## Nucleoporin NUP133 (NUP133), Saccharomyces cerevisiae

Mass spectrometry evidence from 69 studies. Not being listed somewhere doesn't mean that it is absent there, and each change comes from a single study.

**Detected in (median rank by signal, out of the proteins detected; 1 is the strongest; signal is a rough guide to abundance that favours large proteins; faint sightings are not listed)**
meiotic cells; rank 1000 of 2600 (1 study)
cultured cells; rank 1300 of 3400 (59 studies, middle half 1000 to 1600)

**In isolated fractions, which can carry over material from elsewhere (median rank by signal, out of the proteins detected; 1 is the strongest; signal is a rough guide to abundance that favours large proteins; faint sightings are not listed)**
cultured cells, 6,000 g pellet; rank 440 of 4000 (1 study)
cultured cells, ribosomes; rank 320 of 1900 (1 study)
cultured cells, chromatin; rank 560 of 4300 (2 studies, 500 to 620)
cultured cells, vacuoles; rank 430 of 2000 (1 study)
cultured cells, insoluble fraction; rank 700 of 3000 (2 studies, 660 to 740)
cultured cells, nucleus; rank 840 of 3400 (1 study)
cultured cells, carbonate-washed membranes; rank 780 of 2900 (1 study)
cultured cells, 3,000 g pellet; rank 940 of 3900 (1 study)
cultured cells, crude membranes; rank 1000 of 3500 (1 study)
cultured cells, 1,000 g pellet; rank 1100 of 3900 (1 study)

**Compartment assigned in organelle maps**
nuclear envelope; yeast cells
nucleus; yeast cells

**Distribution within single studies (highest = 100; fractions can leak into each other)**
fractions of cultured cells: 6,000 g pellet 100, 3,000 g pellet 48, 1,000 g pellet 35, 12,000 g pellet 23, down to 78,000 g pellet 2

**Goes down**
Saccharomyces cerevisiae cells; 42 °C for 60 min vs 25 °C, Hsf1-depleted Msn2/4-deleted cells: 2.5-fold (n=3)
clarified lysate of Saccharomyces cerevisiae BY4742 cells from log-phase culture; desiccated and rehydrated soluble fraction vs total lysate: 1.7-fold (n=3)

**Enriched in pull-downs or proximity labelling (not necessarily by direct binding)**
GFP-trap pull-downs from Saccharomyces cerevisiae W303 cells; Mcm4-GFP pull-down vs untagged control, both untreated: 3.3-fold (n=4)
streptavidin pull-downs from Saccharomyces cerevisiae cells overexpressing Pex3 under the TEF1 promoter, grown in YPAD with biotin; Pex3-TurboID pull-down vs control without TurboID, both with 100 µM biotin for 3 h: quantified only in Pex3-TurboID (n=3)

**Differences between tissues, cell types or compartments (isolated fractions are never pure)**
high-speed sedimentation fractions of cross-linked lysate of Saccharomyces cerevisiae cells expressing Myc-tagged Tpk3; pellet vs supernatant fraction, unstressed: 5.1-fold higher (n=3)
Saccharomyces cerevisiae cells expressing Elo3 bait grown in SCD complete medium; Elo3-isolated ER membranes vs whole cell lysate: 1.8-fold higher (n=3)
Saccharomyces cerevisiae cells expressing Rtn1 bait grown in SCD complete medium; Rtn1-isolated ER membranes vs whole cell lysate: 1.5-fold higher (n=3)